## PF3D7_1343900, U4/U6 small nuclear ribonucleoprotein PRP4, putative, Plasmodium falciparum

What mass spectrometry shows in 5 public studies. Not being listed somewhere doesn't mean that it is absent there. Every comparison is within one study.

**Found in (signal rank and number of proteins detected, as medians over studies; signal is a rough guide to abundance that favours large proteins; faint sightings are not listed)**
- asexual blood stage (Plasmodium falciparum with Homo sapiens): rank 1400 of 5900 (1 study)
- cultured cells (Plasmodium falciparum with Homo sapiens): rank 980 of 2500 (1 study)
- cultured cells: rank 1300 of 3800 (2 studies, 1200 to 1400)
- stage V gametocytes: rank 1300 of 2300 (1 study)
- gametocytes: rank 2600 of 4300 (1 study)